BLTP3B Bridge-like lipid transfer protein family member 3B in Homo sapiens

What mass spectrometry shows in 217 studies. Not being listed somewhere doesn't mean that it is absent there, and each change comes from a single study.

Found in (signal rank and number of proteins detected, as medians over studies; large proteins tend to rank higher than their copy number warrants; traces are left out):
• soleus muscle: #570 of 5800 (1 study)
• D283 Med cells: #1600 of 9600 (1 study)
• LM2 cells: #1600 of 7400 (1 study)
• prefrontal cortex: #1800 of 8500 (1 study)
• THP-1 macrophages (Homo sapiens with Vaccinia virus): #1800 of 7200 (1 study)
• SK-N-BE(2) cells: #1600 of 6000 (1 study)
• Huh7 cells (Homo sapiens with MERS coronavirus): #2000 of 6900 (1 study)
• HFF-1 cells (Homo sapiens with Human betaherpesvirus 5): #1900 of 5100 (1 study)
• white matter: #2200 of 6900 (1 study)
• LNCaP AI cells: #2200 of 6700 (1 study)
• embryoid bodies: #2700 of 9500 (1 study)
• SW1463 cells: #2600 of 8600 (1 study)
• KM12 cells: #2100 of 5500 (2 studies, 1900 to 2300)
• LS180 cells: #3000 of 11000 (1 study)
• Huh7 cells (Homo sapiens with SARS coronavirus): #2400 of 6500 (1 study)
• synovial membrane: #2500 of 7000 (1 study)
• iPSC-derived cortical neurons: #2100 of 4600 (1 study)
• pleura: #2400 of 5500 (1 study)
• Huh7 cells: #2900 of 8200 (5 studies, 2100 to 4600)
• HCCLM3 cells: #2400 of 5800 (1 study)
• HEK293 Flp-In cells: #2900 of 8400 (1 study)
• NCI-H929 cells: #2900 of 8500 (1 study)
• HFFF-TERT fibroblasts (Homo sapiens with Human betaherpesvirus 5): #2700 of 7000 (2 studies, 2300 to 3000)
• fibroblasts: #2800 of 7000 (2 studies, 2700 to 2800)
• cerebral cortex: #2500 of 5600 (1 study)
• fibroblasts (Homo sapiens with Murine respirovirus): #2900 of 7300 (1 study)
• hippocampus: #2200 of 4100 (1 study)
• iPSC-derived retinal pigment epithelium: #3000 of 7600 (1 study)
• skin-derived mast cells: #2200 of 4100 (1 study)
• KBM-7 cells: #3100 of 7500 (1 study)
• kidney tubular epithelial cells: #3500 of 9200 (1 study)
• iPSC-derived microglia: #3000 of 6500 (1 study)
• SK-BR-3 cells: #2800 of 5700 (2 studies, 2100 to 3500)
• fibroblasts (Homo sapiens with human cytomegalovirus): #3100 of 6600 (1 study)
• TIG-3 cells: #3100 of 6700 (1 study)
• HEK293T cells: #3300 of 7600 (9 studies, middle half 2800 to 5300)
• mesenchymal stem cells: #3200 of 6900 (2 studies, 2300 to 4000)
• SK-MEL-28 cells: #4000 of 11000 (1 study)
• MRC-5 cells (Homo sapiens with Simian adenovirus Y25 with Severe acute respiratory syndrome coronavirus 2): #3000 of 5900 (1 study)
• AsPC-1 cells: #3200 of 6700 (1 study)
• MRC-5 cells: #3000 of 5900 (1 study)
• OVCAR-8 cells: #3200 of 6600 (1 study)
• iPSC-derived neural cells: #3600 of 8300 (1 study)
• OCI-Ly1 cells: #3500 of 7900 (1 study)
• JJN-3 cells: #3600 of 8400 (1 study)
• KM12L4a cells: #3000 of 5600 (1 study)
• cerebral organoids: #2900 of 5300 (2 studies, 1500 to 4400)
• MDA-MB-231 cells: #3800 of 8500 (6 studies, 2100 to 5700)
• 1321N1 cells: #4300 of 11000 (1 study)
• OCI-AML5 cells: #3200 of 5900 (1 study)
• monocyte-derived mature dendritic cells (Homo sapiens with Human alphaherpesvirus 2): #2600 of 3900 (1 study)
• iPSC-derived neuronal cells: #3700 of 7600 (1 study)
• AML cells: #3300 of 6200 (2 studies, 2100 to 4500)
• ARPE-19 cells: #3900 of 8300 (1 study)
• HCT116 cells: #3700 of 7400 (7 studies, 3400 to 3900)
• bone marrow mesenchymal stem cells: #3600 of 7100 (1 study)
• head and neck squamous cell carcinoma tumor: #4100 of 9200 (1 study)
• retinal pigment epithelium: #3600 of 7100 (1 study)
• monocyte-derived macrophages: #3300 of 5800 (2 studies, 2500 to 4000)
• A375 cells: #4100 of 9000 (1 study)
• SKOV3-IP1 cells: #3400 of 6300 (1 study)
• KCNR cells: #4100 of 8700 (1 study)
• MAST109 cells: #4100 of 8700 (1 study)
• OV81.2 cells: #3700 of 7200 (1 study)
• osteoblasts: #3700 of 7100 (1 study)
• MDA-MB-468 cells: #4100 of 8800 (2 studies, 3600 to 4600)
• dentate gyrus: #3100 of 4900 (1 study)
• fibroblasts (Homo sapiens with Human betaherpesvirus 5): #3700 of 6900 (1 study)
• SUM159PT cells: #3800 of 7200 (1 study)
• OCI-AML3 cells: #3500 of 6000 (1 study)
• mesangial cells: #3700 of 6800 (1 study)
• induced neurons: #3900 of 7600 (3 studies, 3400 to 4200)
• articular chondrocytes: #3800 of 7200 (1 study)
• COR-L24 cells: #4200 of 8500 (1 study)
• dermal fibroblasts: #3200 of 5000 (2 studies, 2500 to 3900)
• BT-20 cells: #4100 of 8100 (1 study)
• liver spheroids: #3500 of 5900 (1 study)
• temporal cortex: #3300 of 5300 (1 study)
• A549 cells (Homo sapiens with Influenza A virus): #4300 of 8800 (2 studies, 3900 to 4600)
• MCF7 and T47D cells: #3900 of 7400 (1 study)
• cultured cancer cells: #4200 of 8300 (1 study)
• Huh7 cells (Homo sapiens with Severe acute respiratory syndrome coronavirus 2): #4000 of 7600 (1 study)
• U937 cells: #3900 of 7300 (1 study)
• Mast97 cells: #4300 of 8700 (1 study)
• NCI-H1568 cells: #3900 of 7200 (1 study)
• Ishikawa cells: #3800 of 6800 (1 study)
• lymphoma cell lines: #4400 of 9100 (1 study)
• 1BR3-hTERT cells: #4000 of 7400 (1 study)
• GP2d cells: #3700 of 6200 (1 study)
• MOLM-13 cells: #4100 of 7600 (2 studies, 3300 to 4800)
• A549-ACE2 cells (Homo sapiens with Severe acute respiratory syndrome coronavirus 2): #3700 of 6300 (1 study)
• A549 cells (Homo sapiens with Simian adenovirus Y25 with Severe acute respiratory syndrome coronavirus 2): #3800 of 6400 (1 study)
• glioblastoma cells: #4000 of 7200 (1 study)
• A549-ACE2 cells: #3700 of 6300 (1 study)
• MV4-11 cells: #4100 of 7700 (2 studies, 3100 to 5200)
• SNU-423 cells: #3800 of 6600 (1 study)
• iPSC-derived neurons: #3800 of 6200 (2 studies, 2600 to 5000)
• Hep3B2.1-7 cells: #3900 of 6600 (1 study)
• Jurkat cells: #4300 of 8100 (2 studies, 4000 to 4500)
• hTERT RPE-1 cells: #4200 of 7800 (2 studies, 3400 to 5000)
• THP-1 cells (Homo sapiens with Semliki Forest virus): #3400 of 4900 (1 study)
• osteosarcoma cells: #4000 of 7100 (1 study)
• A549-hACE2 cells (Homo sapiens with Severe acute respiratory syndrome coronavirus 2): #4000 of 6700 (1 study)
• NB1 cells: #4400 of 8300 (2 studies, 3700 to 5200)
• SaOS-2 cells: #4100 of 7000 (1 study)
• HEK293 cells: #4300 of 7700 (9 studies, middle half 3500 to 5300)
• PL-21 cells: #3700 of 5700 (1 study)
• A549-hACE2 cells: #4000 of 6700 (1 study)
• 22Rv1 cells: #4100 of 7000 (2 studies, 3600 to 4600)
• embryonic stem cells: #4800 of 9300 (2 studies, 3600 to 5900)
• 293T cells: #4300 of 7600 (1 study)
• K029A cells: #4000 of 6600 (1 study)
• ML-2 cells: #3800 of 5800 (1 study)
• THP-1 cells: #4000 of 6600 (2 studies, 3800 to 4300)
• giant cell tumor of bone cells: #4200 of 7000 (1 study)
• EOL-1 cells: #3800 of 5900 (1 study)
• 293T cells (Homo sapiens with Severe acute respiratory syndrome coronavirus 2): #4400 of 7600 (1 study)
• LS174T cells: #3900 of 6000 (1 study)
• skin fibroblasts: #3800 of 5700 (3 studies, 2800 to 4900)
• OPM-2 cells: #4500 of 8100 (1 study)
• MIA PaCa-2 cells: #4100 of 6500 (4 studies, 2200 to 4200)
• HFFF-TERT fibroblasts (Homo sapiens with human cytomegalovirus): #3900 of 5800 (1 study)
• PANC-1 cells: #4300 of 7200 (4 studies, 3600 to 5300)
• MCF7 cells: #3900 of 5900 (5 studies, 810 to 4800)
• SIG-M5 cells: #3900 of 5800 (1 study)
• bone marrow mesenchymal stromal cells: #3900 of 5800 (1 study)
• MEL202 R625G-DEG cells: #4600 of 7900 (1 study)
• granulosa cells: #3900 of 5700 (1 study)
• iPSC-derived macrophages: #4900 of 9100 (1 study)
• OCI-AML2 cells: #4000 of 6100 (1 study)
• LP-1 cells: #4700 of 8100 (1 study)
• A-498 cells: #4500 of 7400 (1 study)
• K562 cells: #4500 of 7500 (2 studies, 3800 to 5200)
• A549 cells: #4700 of 8100 (8 studies, middle half 4300 to 5600)
• OECM-1 cells: #4300 of 6700 (1 study)
• kidney: #4200 of 6400 (1 study)
• induced pluripotent stem cells: #4700 of 7800 (5 studies, 2900 to 6100)
• cortical organoids: #4100 of 6100 (1 study)
• HL-60 cells: #4100 of 5900 (1 study)
• LS1034 cells: #4900 of 7900 (1 study)
• SH-SY5Y cells: #5300 of 9400 (5 studies, 3000 to 6400)
• HaCaT cells (Homo sapiens with Human alphaherpesvirus 1): #4500 of 6600 (1 study)
• LNCaP cells: #5200 of 8800 (1 study)
• Merkel cell carcinoma xenograft tumor (Homo sapiens with Mus musculus): #5800 of 11000 (1 study)
• hippocampal graft (Homo sapiens with Mus musculus): #4900 of 7600 (1 study)
• U2OS cells: #4600 of 6700 (3 studies, 4000 to 6600)
• cultured breast cell line: #4700 of 6900 (1 study)
• TT cells: #5100 of 8100 (1 study)
• cholangiocytes: #4900 of 7500 (1 study)
• HT-1080 cells: #5300 of 8500 (2 studies, 5200 to 5400)
• PC-3 cells: #5000 of 7500 (3 studies, 4100 to 5700)
• prostate cancer cells: #5700 of 9600 (1 study)
• iPSC-derived astrocytes (Homo sapiens with JC polyomavirus): #5000 of 7600 (1 study)
• RC-K8 cells: #5200 of 7800 (1 study)
• GSC456 glioblastoma stem cells: #4900 of 7000 (1 study)
• OV231 cells: #5000 of 7200 (1 study)
• renal proximal tubular epithelial cells (Homo sapiens with BK polyomavirus): #5100 of 7500 (1 study)
• HT-29 cells: #5600 of 9100 (3 studies, 4400 to 5900)
• foreskin fibroblasts: #5000 of 7200 (1 study)
• cancer cell lines: #5100 of 7300 (1 study)
• renal proximal tubular epithelial cells: #5200 of 7500 (1 study)
• urothelial cells (Homo sapiens with BK polyomavirus): #5200 of 7500 (1 study)
• HAP1 cells: #5300 of 7600 (3 studies, 2800 to 5800)
• HaCaT cells: #5500 of 8100 (2 studies, 4600 to 6500)
• SK-MEL-147 cells: #5600 of 8000 (1 study)
• colorectal tumor: #6600 of 10000 (1 study)
• NCI-H660 cells: #6500 of 9500 (1 study)
• iPSC-derived cardiomyocytes: #7400 of 11000 (1 study)

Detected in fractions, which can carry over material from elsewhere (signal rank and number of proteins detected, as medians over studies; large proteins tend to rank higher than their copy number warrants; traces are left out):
• Huh7 cells, cytoplasm: #500 of 5700 (1 study)
• HEK293T cells, REEP5-positive ER membrane vesicles: #1000 of 3700 (1 study)
• angular gyrus, sarkosyl-insoluble fraction: #1600 of 7500 (1 study)
• fibroblasts, cytosol: #1500 of 6100 (1 study)
• fibroblasts, cytosol (Homo sapiens with Murine respirovirus): #1500 of 5900 (1 study)

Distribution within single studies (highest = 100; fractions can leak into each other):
• SK-BR-3 cells 100, HCC1569 cells 48, BT-549 cells 44, LCC2 cells 43, down to HCC1187 cells 26
• HCC1419 cells 100, T47D cells 74, HCC38 cells 71, MDA-MB-157 cells 65, down to MCF7 cells 58
• MV4-11 cells 100, OCI-AML5 cells 90, MOLM-13 cells 87, OCI-AML3 cells 79, down to SET-2 cells 8
• COR-L24 cells 100, TT cells 52, KYSE-270 cells 14
• SK-N-AS cells 100, HEK293T cells 95, Jurkat cells 57, CAL-33 cells 37
• AsPC-1 cells 100, PANC-1 cells 60, MIA PaCa-2 cells 39, Panc 10.05 cells 38, down to HPAC cells 5
• fractions of HEK293T cells: REEP5-positive ER membrane vesicles 100, whole 31, microsomes 22

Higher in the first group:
• 14 days of differentiation (PBS) vs undifferentiated [human neural stem cells differentiated in culture for 14 days vs human neural stem cells in culture]: 2.4x (n=3)
• Ngn2-induced neurons (18 days) vs hiPSCs [human hiPSC-derived Ngn2-induced neurons vs human hiPSCs]: 6.6x (n=2)
• day 4 of differentiation vs day 0 iPSCs [human Ff-I01 iPSCs differentiated into hepatocyte-like cells in 2D culture]: 1.5x (n=2)
• apical-out suspension culture vs Matrigel culture, both in differentiation medium for 6 days [human jejunal enteroids derived from adult stem cells]: 3x (n=4)
• hepatocellular carcinoma tumor vs adjacent non-tumor tissue [liver tissue from patients with hepatocellular carcinoma]: 1.7x (n=124)
• co-culture with neural progenitor cells vs spheroids alone [human MCF-7 breast cancer cells FACS-sorted from 3D spheroids]: 1.3x (n=4)

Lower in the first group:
• PR8 wild-type influenza A virus infection vs mock [human A549 cells]: quantified only in mock (n=6)
• embryoid bodies vs iPSCs [embryoid bodies differentiated from human hi12 iPSCs vs human hi12 induced pluripotent stem cells]: 1.5x (n=3)
• embryoid body differentiation vs undifferentiated stem cells [embryoid bodies differentiated from human HS980 embryonic stem cells vs human HS980 embryonic stem cells]: 1.4x (n=3)
• MFN2-FLAG re-expression vs MFN2 knockout [human HEK293 cells]: 1.5x (n=5)
• hypoxia (1% O2, 1 week) vs normoxia (21% O2) [human HEK293 wild-type cells]: 1.6x (n=3)
• chronic heat stress 39 °C for 1 day vs 37 °C, wild type [human HEK293T cells]: 2.2x (n=3)
• Torin2 (24 h) vs DMSO [human HMC3 microglial cells]: 2.1x (n=3)
• PHD2 and GSTP1 double knockout vs control [human HT29 colorectal cancer cells]: 1.8x (n=3)
• DMAG-17 (3 days) vs untreated [proliferative early-passage human IMR90 lung fibroblasts]: 1.9x (n=3)
• day 4 vs day 0 of neuronal differentiation [H9 human embryonic stem cells differentiating into induced neurons by NGN2 induction]: 1.5x (n=2)
• day 6 vs day 0 of neuronal differentiation [H9 human embryonic stem cells differentiating into induced neurons by NGN2 induction]: 1.5x (n=2)
• day 17 of differentiation vs day 0 [human induced pluripotent stem cells differentiated into keratinocytes in culture]: 1.9x (n=5)
• day 3 of neuronal differentiation vs undifferentiated iPSCs [human KOLF2.1J iPSCs differentiated into neurons in culture]: 1.6x (n=5)
• day 7 of differentiation vs day 0 iPSCs [human Ff-I01 iPSCs differentiated into hepatocyte-like cells in 2D culture]: 1.4x (n=3)
• chronic BRAF-inhibitor resistant vs parental, both DMSO-treated [human K029A melanoma cells]: 1.7x (n=3)
• palbociclib (7 days) vs DMSO, in serum-containing medium [human MDA-MB-231 breast cancer cells]: 1.4x (n=2)
• palbociclib (7 days) vs DMSO, serum-free medium for the last 24 h [human MDA-MB-231 breast cancer cells]: 1.3x (n=3)
• PMA-differentiated M0 macrophages vs undifferentiated THP-1 monocytes [PMA-differentiated human THP-1 macrophages vs human THP-1 cells]: 1.8x (n=3)
• H2O2 (60 min) vs untreated [chromatin fraction of human U2OS cells]: 1.9x (n=4)

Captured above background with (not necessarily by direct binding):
• mycBirA*-Rab11a vs mycBirA* alone [streptavidin pull-downs from human A2780 ovarian cancer cells expressing mycBirA*]: quantified only in Rab11a (n=4)
• mycBirA*-Rab25 vs mycBirA* alone [streptavidin pull-downs from human A2780 ovarian cancer cells expressing mycBirA*]: quantified only in Rab25 (n=4)
• HA-SARS-CoV ORF8a pull-down vs control pull-down [anti-HA pull-downs from human A549 cells expressing HA-tagged viral proteins]: quantified only in SARS ORF8a (n=4)
• RAF1 catalytic domain-TurboID vs GFP-TurboID, both in full medium [streptavidin pull-downs of biotinylated proteins from human cells with doxycycline-inducible TurboID fusions]: 2.3x (n=3)
• RAF1 catalytic domain-TurboID vs GFP-TurboID, both serum starved for 20 h [streptavidin pull-downs of biotinylated proteins from human cells with doxycycline-inducible TurboID fusions]: 2.6x (n=3)
• RAF1 catalytic domain-TurboID vs GFP-TurboID, both amino acid starved for 30 min [streptavidin pull-downs of biotinylated proteins from human cells with doxycycline-inducible TurboID fusions]: 2.7x (n=3)
• TurboID-SCAPER pull-down vs untagged cells, both with combretastatin A4 [streptavidin pull-downs of biotinylated proteins from human Flp-In T-REx HEK293 cells]: 19x (n=2)
• HA-miniTurboID-DPP9 S730A pull-down vs cells without bait, both with thapsigargin [streptavidin pull-downs of biotinylated proteins from human HEK293 DPP9 knockout Flp-In T-REx cells]: quantified only in mTB-DPP9 S730A bait (n=2)
• miniTurbo-CSNK1G1 (30 min biotin) vs miniTurbo-V5 alone (60 min biotin) [streptavidin pull-downs from human HEK293T cells]: quantified only in CK1γ1 bait (n=3)
• miniTurbo-CSNK1G3 (30 min biotin) vs miniTurbo-V5 alone (60 min biotin) [streptavidin pull-downs from human HEK293T cells]: quantified only in CK1γ3 bait (n=3)
• VPS72 antibody IP vs GFP antibody IP [native mononucleosome chromatin immunoprecipitates from human HEK293T cells]: quantified only in VPS72 IP (n=2)
• IFNAR1-TurboID vs Lyn11-GFP-TurboID, no IFN-α2 [streptavidin pull-downs of biotinylated proteins from human MRC-5/hTERT lung fibroblasts expressing TurboID fusions]: 17x (n=2)
• IFNAR1-TurboID vs Lyn11-GFP-TurboID, both with IFN-α2 for 20 min [streptavidin pull-downs of biotinylated proteins from human MRC-5/hTERT lung fibroblasts expressing TurboID fusions]: 9.4x (n=3)
• IFNAR1-TurboID vs Lyn11-GFP-TurboID, both with IFN-α2 for 60 min [streptavidin pull-downs of biotinylated proteins from human MRC-5/hTERT lung fibroblasts expressing TurboID fusions]: 14x (n=3)
• IFNAR2-TurboID vs Lyn11-GFP-TurboID, no IFN-α2 [streptavidin pull-downs of biotinylated proteins from human MRC-5/hTERT lung fibroblasts expressing TurboID fusions]: 4x (n=3); this study has 2 more such comparisons
• MX2-TurboID fusion vs TurboID released from MX2 (T2A control), both infected with HSV-1 [streptavidin pull-downs of biotinylated proteins from human U87-MG cells expressing doxycycline-induced MX2 constructs with TurboID]: quantified only in MX2 HSV-1 (n=4)

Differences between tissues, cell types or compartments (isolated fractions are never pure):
• microsomes vs cell lysate [human HEK293T cells expressing cleavable epitope-tagged REEP5]: 1.4x lower (n=3)

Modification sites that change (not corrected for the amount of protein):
• S1081 phosphorylation (A0JNW5): vvDD-IL2 vaccinia virus infection vs mock [human PANC-1 pancreatic carcinoma cells]: 1.5x higher (n=4)
• S414 phosphorylation (A0JNW5): SARS-CoV-2 infection (24 h) vs mock [human A549-ACE2 cells]: 5x higher (n=3)
• S414 phosphorylation (A0JNW5): MRTX1257 (72 h) vs DMSO [human NCI-H358 lung cancer cells]: 1.5x lower (n=4)
• S414 phosphorylation (A0JNW5): monkeypox virus infection (12 h) vs mock [human foreskin fibroblast HFF-1 cells]: 1.9x higher (n=5)
• S414 phosphorylation (A0JNW5): cisplatin for 24 h vs untreated, V5-CT45 cells [human OVCAR5 ovarian cancer cells]: 2.1x lower (n=4)
• S414 phosphorylation (A0JNW5): 4 days vs 0 min of differentiation [human pluripotent stem cells differentiating into cerebral organoids]: 1.7x higher (n=4)
• S418 phosphorylation (A0JNW5): monkeypox virus infection (12 h) vs mock [human foreskin fibroblast HFF-1 cells]: 1.9x higher (n=5)
• S418 phosphorylation (A0JNW5): differentiated adipocytes (solvent) vs preadipocytes [differentiated human SGBS adipocytes at day 12 vs human SGBS preadipocytes]: 2.1x higher (n=4)
• S418 phosphorylation (A0JNW5): 4 days vs 0 min of differentiation [human pluripotent stem cells differentiating into cerebral organoids]: 1.4x lower (n=4)
• S774 phosphorylation (A0JNW5): 10% serum (10 min) vs untreated [human cardiac myocytes (HCM) in culture]: 2.2x higher (n=4)
• S774 phosphorylation (A0JNW5): 10% serum (10 min) vs untreated [human MIA PaCa-2 cells]: 2.3x lower (n=4)
• S891 phosphorylation (A0JNW5): vvDD-IL2 vaccinia virus infection vs mock [human PANC-1 pancreatic carcinoma cells]: 1.4x lower (n=4)
• S935 phosphorylation (A0JNW5): 10% serum (10 min) vs untreated [human BT-474 cells]: 1.9x lower (n=4)
• S935 phosphorylation (A0JNW5): 10% serum (10 min) vs untreated [human DLD-1 cells]: 1.7x lower (n=4)
• S935 phosphorylation (A0JNW5): cisplatin for 24 h vs untreated, V5-CT45 cells [human OVCAR5 ovarian cancer cells]: 3.1x lower (n=4)
• S953 phosphorylation (A0JNW5): USP7 inhibitor (2 h) vs untreated [human retinal pigment epithelial cells]: 2x lower (n=3)
• S953 phosphorylation (A0JNW5): USP7 inhibitor (4 h) vs untreated [human retinal pigment epithelial cells]: 2.2x lower (n=2)
• S953 phosphorylation (A0JNW5): okadaic acid vs untreated [human retinal pigment epithelial cells]: 1.5x higher (n=3)
• S962 phosphorylation (A0JNW5): 10% serum (10 min) vs untreated [human BT-474 cells]: 5.1x lower (n=4)
• S989 phosphorylation (A0JNW5): 30 min anti-IgM stimulation vs unstimulated, both with DMSO solvent [human BL-2 Burkitt lymphoma cells]: 1.7x lower (n=2)
• S989 phosphorylation (A0JNW5): activation for 15 min vs unstimulated [human Jurkat T cells]: 2.3x lower (n=3)
• S989 phosphorylation (A0JNW5): activation for 18 h vs unstimulated [human Jurkat T cells]: 2.8x lower (n=3)
• S989 phosphorylation (A0JNW5): brigatinib (2.5 µM, 1 h) vs untreated [human OVCAR-8 ovarian cancer cells]: 1.5x lower (n=3)
• S989 phosphorylation (A0JNW5): vvDD-IL2 vaccinia virus infection vs mock [human PANC-1 pancreatic carcinoma cells]: 2.5x lower (n=4)
• S989 phosphorylation (A0JNW5): SCF (8 min) vs untreated [human skin-derived mast cells cultured from skin]: 2x lower (n=3)
• S989 phosphorylation (A0JNW5): 4 days vs 0 min of differentiation [human pluripotent stem cells differentiating into cerebral organoids]: 1.4x lower (n=4)
• T1367 phosphorylation (A0JNW5): 30 min anti-IgM stimulation vs unstimulated, both with DMSO solvent [human BL-2 Burkitt lymphoma cells]: 2.3x higher (n=2)
• T1367 phosphorylation (A0JNW5): 10% serum (10 min) vs untreated [human cardiac myocytes (HCM) in culture]: 4.6x higher (n=4)
• T420 phosphorylation (A0JNW5): 10% serum (10 min) vs untreated [human MIA PaCa-2 cells]: 24x lower (n=4)